**Proteome of cultured neonatal rat atrial cardiomyocytes after control siRNA and angiotensin II treatment (1 to 485 of 4372)**

Atria from neonatal rats were enzymatically dissociated, and the cardiomyocytes were enriched by differential adhesion and cultured with BrdU to suppress dividing non-muscle cells. The cells were transfected with a non-targeting control siRNA and then exposed to angiotensin II for 24 hours, a common model of the hypertrophic and oxidative-stress signalling seen in hypertension-associated atrial remodelling. Whole-cell lysates were analysed by data-independent label-free proteomics.

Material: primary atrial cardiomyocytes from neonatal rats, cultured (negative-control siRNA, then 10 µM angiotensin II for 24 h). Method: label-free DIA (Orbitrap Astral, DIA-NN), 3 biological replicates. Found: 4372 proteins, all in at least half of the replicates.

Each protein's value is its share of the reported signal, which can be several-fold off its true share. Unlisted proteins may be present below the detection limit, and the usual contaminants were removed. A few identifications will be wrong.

1. Actg1 | 4.7%
2. H2bc1 | 4.3%
3. H2ax | 3.2%
4. H4c2 | 1.8%
5. Acta1 | 1.8%
6. Myl2 | 1.4%
7. Atp5f1b | 1.4%
8. H1-4 | 1.3%
9. Myl3 | 1.3%
10. H3-3b | 1.2%
11. Tpm1 | 1.2%
12. Myh7 | 1%
13. Atp5f1a | 1%
14. Mdh2 | 0.84%
15. Des | 0.78%
16. Slc25a5 | 0.76%
17. H2ac18 | 0.69%
18. Hspe1 | 0.69%
19. Slc25a4 | 0.64%
20. Vim | 0.6%
21. Cycs | 0.6%
22. Idh2 | 0.59%
23. Tnnt2 | 0.55%
24. Cox5b | 0.51%
25. ENSRNOG00000068034 | 0.49%
26. Atp5me | 0.45%
27. Got2 | 0.38%
28. Hnrnpa2b1 | 0.38%
29. Atp5f1c | 0.37%
30. Hspd1 | 0.36%
31. Calr | 0.35%
32. Tnnc1 | 0.34%
33. Aco2 | 0.34%
34. Atp5mf | 0.32%
35. Atp5po | 0.32%
36. Atp5pf | 0.31%
37. Slc25a3 | 0.31%
38. Uqcrfs1 | 0.31%
39. Actn1 | 0.31%
40. Cox5a | 0.31%
41. H1-5 | 0.31%
42. Ahnak | 0.3%
43. Hspa9 | 0.29%
44. Atp5f1d | 0.29%
45. Myh6 | 0.29%
46. P4hb | 0.28%
47. Vdac1 | 0.27%
48. Fahd1 | 0.27%
49. Actg2 | 0.26%
50. Cox4i1 | 0.26%
51. Cyct | 0.26%
52. Phb1 | 0.26%
53. Tnni1 | 0.26%
54. Acadl | 0.25%
55. Hspa5 | 0.24%
56. Atp5pb | 0.24%
57. Psap | 0.23%
58. Cox6b1 | 0.23%
59. Sod2 | 0.23%
60. Uqcrc2 | 0.23%
61. Dlst | 0.22%
62. Etfa | 0.22%
63. Pdha1 | 0.21%
64. Dld | 0.21%
65. Cyc1 | 0.21%
66. Pdhb | 0.21%
67. Ppia | 0.2%
68. Atp5pd | 0.19%
69. Ndufv2 | 0.19%
70. Dlat | 0.19%
71. Atp1b1 | 0.19%
72. Tnni3 | 0.18%
73. Uqcrc1 | 0.18%
74. Actn2 | 0.18%
75. Atp1a1 | 0.18%
76. Rps27a | 0.18%
77. S100a4 | 0.18%
78. Hadhb | 0.17%
79. Vdac2 | 0.17%
80. Prdx3 | 0.17%
81. Nnt | 0.17%
82. Atp2a2 | 0.16%
83. Uqcrb | 0.16%
84. Uqcrh | 0.16%
85. Pdia3 | 0.16%
86. Ttn | 0.16%
87. Cct6a | 0.16%
88. Hnrnpk | 0.15%
89. Cryab | 0.15%
90. Nebl | 0.15%
91. Myl6 | 0.15%
92. Eef1a2 | 0.15%
93. Calm1 | 0.15%
94. Hibch | 0.15%
95. Aldh2 | 0.15%
96. Etfb | 0.15%
97. Tln1 | 0.14%
98. Mt-co2 | 0.14%
99. Suclg1 | 0.14%
100. Lmna | 0.14%
101. Vdac3 | 0.14%
102. Cs | 0.14%
103. Sorbs2 | 0.14%
104. Ctsb | 0.14%
105. Nppa | 0.14%
106. Acat1 | 0.14%
107. Hnrnpc | 0.14%
108. Rpl7a | 0.14%
109. Myl4 | 0.14%
110. Rplp2 | 0.13%
111. Serpinh1 | 0.13%
112. Atp5mk | 0.13%
113. Rps8 | 0.13%
114. Ndufa4 | 0.13%
115. Gapdh | 0.13%
116. H4f3 | 0.13%
117. Tpm4 | 0.12%
118. Actn4 | 0.12%
119. Hadha | 0.12%
120. Naca | 0.12%
121. Ywhae | 0.12%
122. Hnrnpa1 | 0.12%
123. Actbl2 | 0.12%
124. Hspa8 | 0.12%
125. Ncl | 0.12%
126. Hsp90b1 | 0.11%
127. Ndufb10 | 0.11%
128. Tufm | 0.11%
129. Rpl6 | 0.11%
130. Ndufs3 | 0.11%
131. Cox6c2 | 0.11%
132. C1qbp | 0.11%
133. Rpl13 | 0.11%
134. Tuba1c | 0.11%
135. Pdia6 | 0.11%
136. Rpl27 | 0.11%
137. Rps6 | 0.11%
138. Ppib | 0.11%
139. Uqcr10 | 0.11%
140. Pdlim5 | 0.1%
141. Atp5mg | 0.1%
142. Atp5f1e | 0.1%
143. Acadm | 0.1%
144. Myoz2 | 0.1%
145. Rpl23a | 0.1%
146. Rplp1 | 0.1%
147. Atp5if1 | 0.1%
148. Ppif | 0.1%
149. Lgals1 | 0.1%
150. Rpl18 | 0.1%
151. Cyb5r3 | 0.099%
152. Hnrnpu | 0.099%
153. Sdha | 0.098%
154. Sod1 | 0.097%
155. Calu | 0.096%
156. Xirp1 | 0.096%
157. Ewsr1 | 0.094%
158. Rps7 | 0.093%
159. Srl | 0.093%
160. Hnrnpa3 | 0.092%
161. Casq2 | 0.091%
162. Ndufs1 | 0.091%
163. Fh | 0.089%
164. Obsl1 | 0.089%
165. Rps18 | 0.089%
166. Cox7a2 | 0.088%
167. Tmpo | 0.087%
168. Ptma | 0.086%
169. Ndufa8 | 0.086%
170. Idh3a | 0.085%
171. Gna13 | 0.085%
172. Lin7c | 0.085%
173. Bsg | 0.084%
174. Hsp90ab1 | 0.084%
175. Hspb1 | 0.082%
176. Oxct1 | 0.082%
177. Rpl12 | 0.081%
178. Mybpc3 | 0.08%
179. Tuba4a | 0.08%
180. Rpsa | 0.08%
181. Hnrnpab | 0.08%
182. Hsd17b10 | 0.08%
183. Lmnb1 | 0.079%
184. Slmap | 0.079%
185. Cfl1 | 0.078%
186. Asap2 | 0.077%
187. Sdhb | 0.077%
188. Banf1 | 0.077%
189. Gnb2 | 0.076%
190. Sorbs1 | 0.074%
191. Lrrc59 | 0.074%
192. Rbmx | 0.074%
193. Ldha | 0.074%
194. Eno1 | 0.074%
195. Rtn4 | 0.073%
196. Nup160 | 0.072%
197. Decr1 | 0.072%
198. Phb2 | 0.072%
199. Pfn1 | 0.072%
200. Mdh1 | 0.072%
201. Slc25a11 | 0.072%
202. Ogdh | 0.071%
203. Rpl14 | 0.071%
204. Acads | 0.071%
205. Nme2 | 0.071%
206. Rps9 | 0.071%
207. Msn | 0.07%
208. Nexn | 0.07%
209. Ddx3y | 0.07%
210. Timm13 | 0.07%
211. Mapre2 | 0.07%
212. Micos13 | 0.07%
213. Timm8a | 0.069%
214. Rpl26 | 0.068%
215. Rps20 | 0.068%
216. Hnrnph2 | 0.068%
217. Rab1b | 0.068%
218. Ldb3 | 0.068%
219. Ssr1 | 0.068%
220. H2az1 | 0.068%
221. Snrpb | 0.067%
222. Ctsd | 0.067%
223. Ctnnd1 | 0.067%
224. Pabpc1 | 0.067%
225. Idh3g | 0.067%
226. Ndufa2 | 0.067%
227. Fhl2 | 0.066%
228. Ndufa13 | 0.066%
229. Tubb5 | 0.065%
230. Rps3 | 0.065%
231. Hnrnpdl | 0.065%
232. Rpl4 | 0.064%
233. Sptan1 | 0.064%
234. Cct8 | 0.064%
235. Srsf1 | 0.064%
236. Stam2 | 0.063%
237. Prkcsh | 0.063%
238. Fus | 0.063%
239. Sucla2 | 0.063%
240. Grpel1 | 0.062%
241. Rpl27a | 0.062%
242. Trim28 | 0.062%
243. Fabp3 | 0.062%
244. Ddx5 | 0.062%
245. Syncrip | 0.062%
246. Chchd3 | 0.062%
247. Stau1 | 0.062%
248. Rps19 | 0.062%
249. Ndufa6 | 0.061%
250. Cyb5r1 | 0.061%
251. Hnrnpm | 0.061%
252. Immt | 0.061%
253. Ak2 | 0.061%
254. Rpl24 | 0.061%
255. Ndufb11 | 0.06%
256. Rps4x | 0.06%
257. Rps28 | 0.06%
258. Acaa2 | 0.06%
259. Cavin1 | 0.06%
260. Nipsnap2 | 0.06%
261. Uqcrq | 0.06%
262. Hnrnpd | 0.059%
263. Oat | 0.059%
264. Eef1a1 | 0.059%
265. Ndufs8 | 0.058%
266. Rpl30 | 0.058%
267. Ppp1r3d | 0.058%
268. Eef1d | 0.058%
269. Aldoa | 0.057%
270. Rpl35 | 0.057%
271. Ergic1 | 0.057%
272. Pdcd6 | 0.057%
273. Rps21 | 0.056%
274. Idh3B | 0.056%
275. Srsf5 | 0.056%
276. Ndufb1 | 0.056%
277. Ndufa7 | 0.056%
278. Prdx4 | 0.055%
279. Cox7c | 0.055%
280. Scp2 | 0.055%
281. Itgb1 | 0.054%
282. Cdh2 | 0.054%
283. Ckap4 | 0.054%
284. Vcp | 0.054%
285. Ndufb5 | 0.053%
286. Eef1b2 | 0.053%
287. Eci1 | 0.053%
288. Ldhb | 0.052%
289. Txndc12 | 0.052%
290. Gnai2 | 0.052%
291. Glud1 | 0.051%
292. Nsdhl | 0.051%
293. Mrpl10 | 0.051%
294. Lrpprc | 0.051%
295. Ak3 | 0.051%
296. Hk1 | 0.051%
297. Ndufa10 | 0.05%
298. Alyref | 0.05%
299. Sfpq | 0.05%
300. Synpo2l | 0.05%
301. Srsf3 | 0.05%
302. Hnrnpl | 0.049%
303. Acsl1 | 0.049%
304. Snrpd2 | 0.049%
305. Rps13 | 0.049%
306. Sparc | 0.049%
307. Fam162a | 0.049%
308. Dbi | 0.049%
309. Tecr | 0.048%
310. Camk2d | 0.048%
311. Ivd | 0.048%
312. Aqp1 | 0.048%
313. Ndufb9 | 0.048%
314. Psma1 | 0.048%
315. Myom1 | 0.048%
316. Rpl18a | 0.047%
317. Cd59 | 0.047%
318. Tardbp | 0.047%
319. Mt-atp8 | 0.047%
320. Rpl7 | 0.047%
321. Hnrnph1 | 0.047%
322. Rpl31 | 0.047%
323. G3bp1 | 0.047%
324. Ndufs2 | 0.047%
325. Prdx5 | 0.047%
326. Rps2 | 0.047%
327. Rps10 | 0.047%
328. Rpl34 | 0.046%
329. Fbl | 0.046%
330. Acad10 | 0.046%
331. Pkm | 0.046%
332. Prpf19 | 0.046%
333. Tpi1 | 0.046%
334. Rps3a | 0.046%
335. Snu13 | 0.045%
336. Mtch2 | 0.045%
337. Hadh | 0.045%
338. Srsf7 | 0.045%
339. Ndufb7 | 0.045%
340. Ndufs6 | 0.045%
341. Rcn1 | 0.045%
342. Rpl23 | 0.045%
343. Synpo2 | 0.045%
344. Npm1 | 0.045%
345. Arcn1 | 0.044%
346. Rpl38 | 0.044%
347. Cd81 | 0.044%
348. Rbmxl1 | 0.044%
349. Fkbp2 | 0.044%
350. Crip2 | 0.044%
351. Rps14 | 0.044%
352. Rps11 | 0.044%
353. Ndufs4 | 0.044%
354. Flnc | 0.044%
355. Rps25 | 0.044%
356. Cpt2 | 0.043%
357. Hint2 | 0.043%
358. Samm50 | 0.043%
359. Snrpd3 | 0.043%
360. Mrpl12 | 0.043%
361. Tomm20 | 0.043%
362. Ndufab1 | 0.043%
363. Rlc-a | 0.043%
364. Map1a | 0.043%
365. Txn | 0.042%
366. Matr3 | 0.042%
367. Jup | 0.042%
368. Acadvl | 0.042%
369. Nono | 0.042%
370. Lamp2 | 0.042%
371. Dock7 | 0.042%
372. Htra1 | 0.042%
373. Pcca | 0.042%
374. Cisd1 | 0.041%
375. Mif | 0.041%
376. Tra2b | 0.041%
377. Arf5 | 0.041%
378. Rps16 | 0.041%
379. Ndufa9 | 0.041%
380. Mpc2 | 0.04%
381. Ran | 0.04%
382. Ndufv1 | 0.04%
383. Fxr1 | 0.04%
384. Ywhaz | 0.04%
385. Rpl10-ps14 | 0.039%
386. Lrpap1 | 0.039%
387. Rps27l | 0.039%
388. Ndufs6 | 0.039%
389. Eif4a2 | 0.039%
390. Guk1 | 0.039%
391. Macroh2a1 | 0.039%
392. Bub3 | 0.039%
393. Shmt2 | 0.039%
394. Ppic | 0.039%
395. Cltc | 0.039%
396. Echs1 | 0.039%
397. Gyg1 | 0.038%
398. Col1a1 | 0.038%
399. Safb | 0.038%
400. Polr2b | 0.038%
401. Tpp1 | 0.038%
402. Anxa2 | 0.038%
403. Gatd3a | 0.038%
404. Ndufs5 | 0.038%
405. Ctsa | 0.038%
406. Raly | 0.038%
407. Pgk1 | 0.038%
408. Ctsc | 0.038%
409. Erp29 | 0.038%
410. Rab11b | 0.038%
411. Rrbp1 | 0.038%
412. Hp1bp3 | 0.037%
413. Basp1 | 0.037%
414. Suclg2 | 0.037%
415. Ndufb6 | 0.037%
416. Vapa | 0.037%
417. S100a6 | 0.037%
418. Map4 | 0.037%
419. Prdx1 | 0.037%
420. Rap1a | 0.036%
421. Dstn | 0.036%
422. Rpl11 | 0.036%
423. Rps17 | 0.036%
424. Flot1 | 0.036%
425. Tpm3 | 0.036%
426. Rpl19 | 0.036%
427. Atl3 | 0.036%
428. Eef1g | 0.036%
429. Gns | 0.036%
430. Rpl3 | 0.036%
431. Vnn1 | 0.035%
432. Hsp90aa1 | 0.035%
433. Slc25a13 | 0.035%
434. Lamp1 | 0.035%
435. Slc8a1 | 0.035%
436. Gfm1 | 0.035%
437. Set | 0.035%
438. Ech1 | 0.035%
439. Txndc5 | 0.035%
440. Ybx3 | 0.035%
441. Rplp0 | 0.035%
442. Hnrnpf | 0.035%
443. Krt18 | 0.035%
444. Pdhx | 0.034%
445. Etfdh | 0.034%
446. Tagln2 | 0.034%
447. Aldh6a1 | 0.034%
448. Lmo7 | 0.034%
449. Khdrbs1 | 0.034%
450. Rpl22 | 0.034%
451. H1-0 | 0.034%
452. Ddost | 0.034%
453. Rack1 | 0.034%
454. Thbs1 | 0.034%
455. Anxa5 | 0.034%
456. Pdk2 | 0.034%
457. Trap1 | 0.034%
458. Cttn | 0.034%
459. Snrpe | 0.033%
460. Cfl2 | 0.033%
461. Rps23 | 0.033%
462. Tpm2 | 0.033%
463. Endog | 0.033%
464. Septin2 | 0.033%
465. Ablim1 | 0.032%
466. Rpl35a | 0.032%
467. Aifm1 | 0.032%
468. Sf3b1 | 0.032%
469. Timm9 | 0.032%
470. Mia3 | 0.032%
471. Rpl8 | 0.032%
472. Fn1 | 0.032%
473. Rps12 | 0.032%
474. Cald1 | 0.031%
475. Vcl | 0.031%
476. Tmsb4x | 0.031%
477. Sptbn1 | 0.031%
478. Hspb2 | 0.031%
479. Acsf2 | 0.031%
480. Myl9 | 0.031%
481. Serbp1 | 0.031%
482. Acot2 | 0.03%
483. Rpl13a | 0.03%
484. Nfu1 | 0.03%
485. Canx | 0.03%

Cytoplasmic actin and core histones lead the list, followed by sarcomeric proteins (myosin light chains, tropomyosin, cardiac troponins T and C, desmin) and a dense block of mitochondrial energy-producing proteins, including ATP synthase subunits, ADP/ATP translocases and cytochrome c oxidase subunits. The ventricular-type regulatory and essential light chains Myl2 and Myl3 and beta-myosin Myh7 rank above alpha-myosin Myh6, so the culture may include ventricular myocytes or reflect neonatal isoform patterns rather than a purely adult atrial profile. Vimentin and smooth-muscle actin suggest that some fibroblasts or other non-myocyte cells remain in the primary culture.